# BMP 16:0_18:1

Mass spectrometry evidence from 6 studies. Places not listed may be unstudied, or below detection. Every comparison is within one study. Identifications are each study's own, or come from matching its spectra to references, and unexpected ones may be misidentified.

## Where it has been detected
iPSC-derived microglia (Homo sapiens): 2 studies
HAP1 cells (Homo sapiens): 1 study
HEK293 cells (Homo sapiens): 1 study
HT-1080 cells (Homo sapiens): 1 study
brain (Mus musculus): 1 study
microglia (Mus musculus): 1 study
cortex (Mus musculus): 1 study

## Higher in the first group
brain cortex of adult male mice; PS19 tauopathy model vs wild type, both on corn oil: 1.5× (n=10)

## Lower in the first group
human iPSC-derived microglia-like cells (iMG); GBA1 knockout vs wild type: 2.5× (n=3)